Mouse blood reticulocytes: erythroid-specific Ypel5 knockout versus wild type

YPEL5 is induced late in red cell development and is proposed to steer the CTLH (GID) ubiquitin ligase toward RNA-binding proteins. Ypel5 was deleted in erythroid cells using EpoR-Cre. Sorted blood reticulocytes from knockout and wild-type mice were then compared.

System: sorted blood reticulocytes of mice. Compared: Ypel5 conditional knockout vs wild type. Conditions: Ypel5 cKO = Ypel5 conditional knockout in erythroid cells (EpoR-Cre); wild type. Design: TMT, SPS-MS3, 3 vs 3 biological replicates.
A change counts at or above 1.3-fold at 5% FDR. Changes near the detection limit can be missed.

Of 2460 proteins compared, 73 were higher and 21 lower in “Ypel5 cKO” than in “wild type”.

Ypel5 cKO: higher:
gene_name	protein	factor	replicates_agreeing	q
Tns1	Tensin-1	4.6×	3/3	9e-06
Nufip2	FMR1-interacting protein NUFIP2	3.1×	3/3	0.0001
Usp32	Ubiquitin carboxyl-terminal hydrolase 32	2.3×	3/3	0.0002
Csde1	Cold shock domain-containing protein E1	2.2×	3/3	0.0005
Pum1	Pumilio homolog 1	2.1×	3/3	0.001
Golga2	Golgin subfamily A member 2	1.9×	3/3	0.002
Ubap2	Ubiquitin-associated protein 2	1.9×	3/3	0.001
Caprin1	Caprin-1	1.9×	3/3	0.0003
Camsap2	Calmodulin-regulated spectrin-associated protein 2	1.8×	3/3	0.0008
Arhgef2	Guanine nucleotide exchange factor H1	1.8×	3/3	0.006
Edc3	Enhancer of mRNA-decapping protein 3	1.8×	3/3	0.001
Atxn2	Ataxin-2	1.8×	3/3	0.0009
Gemin2	Gem-associated protein 2	1.8×	3/3	0.01
Ppat	Amidophosphoribosyltransferase	1.7×	3/3	0.002
Rpap3	RNA polymerase II-associated protein 3	1.7×	3/3	0.002
Ythdf1	YTH domain-containing family protein 1	1.7×	3/3	0.002
Atxn2l	Ataxin-2-like protein	1.7×	3/3	0.001
Tjp1	Tight junction protein 1	1.7×	3/3	0.002
Tnrc6b	Trinucleotide repeat-containing gene 6B protein	1.7×	3/3	0.002
Otud7b	OTU domain-containing protein 7B	1.6×	3/3	0.005
Dicer1	Endoribonuclease Dicer	1.6×	3/3	0.004
Gch1	GTP cyclohydrolase 1	1.6×	3/3	0.03
Clip1	CAP-Gly domain-containing linker protein 1	1.6×	3/3	0.002
Cluh	Clustered mitochondria protein homolog	1.6×	3/3	0.004
Txlna	Alpha-taxilin	1.6×	3/3	0.002
Dnaaf10	Dynein axonemal assembly factor 10	1.6×	3/3	0.005
Ythdf3	YTH domain-containing family protein 3	1.6×	3/3	0.004
Ankhd1	Ankyrin repeat and KH domain-containing 1	1.6×	3/3	0.009
Otud4	OTU domain-containing protein 4	1.5×	3/3	0.006
G3bp2	Ras GTPase-activating protein-binding protein 2	1.5×	3/3	0.003
Uap1	UDP-N-acetylhexosamine pyrophosphorylase	1.5×	3/3	0.01
Aftph	Aftiphilin	1.5×	3/3	0.008
Rexo2	Oligoribonuclease, mitochondrial	1.5×	3/3	0.006
Prrc2b	Protein PRRC2B	1.5×	3/3	0.008
Sec16a	Protein transport protein Sec16A	1.5×	3/3	0.005
Upf1	Regulator of nonsense transcripts 1	1.5×	3/3	0.006
Ankrd17	Ankyrin repeat domain-containing protein 17	1.5×	3/3	0.006
Washc2	WASH complex subunit 2	1.4×	3/3	0.03
Ubap2l	Ubiquitin-associated protein 2-like	1.4×	3/3	0.005
Fxr2	Fragile X mental retardation syndrome-related protein 2	1.4×	3/3	0.005
Tax1bp1	Tax1-binding protein 1 homolog	1.4×	3/3	0.03
Prrc2c	Protein PRRC2C	1.4×	3/3	0.004
Rc3h1	Roquin-1	1.4×	3/3	0.02
Fryl	FRY-like transcription coactivator	1.4×	3/3	0.008
Cd2ap	CD2-associated protein	1.4×	3/3	0.006
Agfg1	Arf-GAP domain and FG repeat-containing protein 1	1.4×	3/3	0.008
Cntrob	Centrobin	1.4×	3/3	0.03
Synrg	Synergin gamma	1.4×	3/3	0.007
Mat2a	S-adenosylmethionine synthase isoform type-2	1.4×	3/3	0.008
Sec24a	Protein transport protein Sec24A	1.4×	3/3	0.02
Washc3	WASH complex subunit 3	1.4×	3/3	0.01
Bicd2	Protein bicaudal D homolog 2	1.4×	3/3	0.03
Zc3hav1	Zinc finger CCCH-type antiviral protein 1	1.4×	3/3	0.006
Fxr1	RNA-binding protein FXR1	1.4×	3/3	0.01
Washc5	WASH complex subunit 5	1.4×	3/3	0.04
Strap	Serine-threonine kinase receptor-associated protein	1.4×	3/3	0.01
Umps	Uridine 5'-monophosphate synthase	1.4×	3/3	0.009
Paip2	Polyadenylate-binding protein-interacting protein 2	1.4×	3/3	0.03
Clasp2	CLIP-associating protein 2	1.4×	3/3	0.04
Znf598	E3 ubiquitin-protein ligase ZNF598	1.4×	3/3	0.04
Mtmr3	Phosphatidylinositol-3,5-bisphosphate 3-phosphatase MTMR3	1.4×	3/3	0.02
Syncrip	Heterogeneous nuclear ribonucleoprotein Q	1.4×	3/3	0.01
Adss2	Adenylosuccinate synthetase isozyme 2	1.3×	3/3	0.02
Pcyt2	Ethanolamine-phosphate cytidylyltransferase	1.3×	3/3	0.02
Cnot2	CCR4-NOT transcription complex subunit 2	1.3×	3/3	0.02
Usp10	Ubiquitin carboxyl-terminal hydrolase 10	1.3×	3/3	0.02
Srrt	Serrate RNA effector molecule homolog	1.3×	3/3	0.02
Dcp1a	mRNA-decapping enzyme 1A	1.3×	3/3	0.03
Gmps	GMP synthase [glutamine-hydrolyzing]	1.3×	3/3	0.02
Larp4	La-related protein 4	1.3×	3/3	0.05
Ubxn7	UBX domain-containing protein 7	1.3×	3/3	0.03
Ranbp10	Ran-binding protein 10	1.3×	3/3	0.03
Hnrnpr	Heterogeneous nuclear ribonucleoprotein R	1.3×	3/3	0.02

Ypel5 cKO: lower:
gene	protein_name	factor	replicates_agreeing	q
Ifi47	GTP-binding protein	1.6×	3/3	0.003
Stat1	Signal transducer and activator of transcription	1.6×	3/3	0.008
Parp14	Protein mono-ADP-ribosyltransferase PARP14	1.6×	3/3	0.03
Rrm1	Ribonucleoside-diphosphate reductase large subunit	1.5×	3/3	0.02
Sh2d4a	SH2 domain-containing protein 4A	1.5×	3/3	0.003
Herc6	E3 ISG15--protein ligase Herc6	1.5×	3/3	0.006
Oas3	2'-5'-oligoadenylate synthase 3	1.5×	3/3	0.01
Acp5	Tartrate-resistant acid phosphatase type 5	1.5×	3/3	0.04
Casp6	Caspase-6	1.5×	3/3	0.04
Dnaja1	DnaJ homolog subfamily A member 1	1.4×	3/3	0.03
Kcnab2	K(+) channel subunit beta-2	1.4×	3/3	0.02
Dcaf12	DDB1- and CUL4-associated factor 12	1.4×	3/3	0.01
Tln1	Talin-1	1.4×	3/3	0.02
Asb1	Ankyrin repeat and SOCS box protein 1	1.4×	3/3	0.04
Ifit1	Antiviral innate immune response effector IFIT1	1.4×	3/3	0.04
Asns	Asparagine synthetase [glutamine-hydrolyzing]	1.4×	3/3	0.04
Klhl25	Kelch-like protein 25	1.4×	3/3	0.02
Actl6a	Actin-like protein 6A	1.4×	3/3	0.05
Ubr7	Putative E3 ubiquitin-protein ligase UBR7	1.4×	3/3	0.02
Tmco6	Transmembrane and coiled-coil domain-containing protein 6	1.3×	3/3	0.05
Trim10	Tripartite motif-containing protein 10	1.3×	3/3	0.02

Stress-granule and P-body proteins rise in the knockout, including NUFIP2, caprin-1, ataxin-2, EDC3, pumilio-1, YTHDF1, YTHDF3 and TNRC6B. Several interferon-stimulated proteins (STAT1, OAS3, IFIT1, HERC6, PARP14) are lower in the knockout. That pattern may reflect differences between individual animals rather than loss of YPEL5.